## Rattus norvegicus Hhatl Hedgehog acyltransferase-like

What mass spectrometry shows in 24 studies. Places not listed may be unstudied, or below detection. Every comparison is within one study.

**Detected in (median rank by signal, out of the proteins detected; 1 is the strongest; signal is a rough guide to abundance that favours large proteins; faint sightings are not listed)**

- heart | no. 460 of 4300 (8 studies, middle half 330 to 610)
- left ventricle | no. 530 of 5400 (1 study)
- right atrium | no. 580 of 5700 (1 study)
- plantaris muscle | no. 260 of 1100 (1 study)
- left atrium | no. 600 of 5600 (1 study)
- right ventricle | no. 600 of 5300 (1 study)
- cochlea | no. 480 of 2000 (1 study)
- skeletal muscle | no. 690 of 3400 (1 study)
- heart left ventricle | no. 720 of 3300 (4 studies, 410 to 880)
- cultured neuronal cells | no. 1400 of 6300 (1 study)
- spinal cord | no. 1600 of 6700 (2 studies, 780 to 2400)
- atrial cardiomyocytes | no. 1300 of 4400 (1 study)
- cardiomyocytes | no. 2700 of 4200 (2 studies, 2000 to 3400)
- trigeminal ganglion | no. 3000 of 4800 (1 study)

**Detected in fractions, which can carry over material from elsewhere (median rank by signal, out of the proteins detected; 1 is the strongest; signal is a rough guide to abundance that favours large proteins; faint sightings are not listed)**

- right ventricle, mitochondria | no. 590 of 2500 (1 study)

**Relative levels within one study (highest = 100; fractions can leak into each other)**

- skeletal muscle 100

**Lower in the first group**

- myocardial infarction vs sham operation, 15 days after operation, in heart tissue of rats: 1.7× (n=3)
- 15 days vs day of myocardial infarction, untreated, in heart tissue of rats: 1.7× (n=3)

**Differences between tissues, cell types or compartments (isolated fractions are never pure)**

- leg muscle vs kidney, in Rattus norvegicus: quantified only in leg muscle (n=4)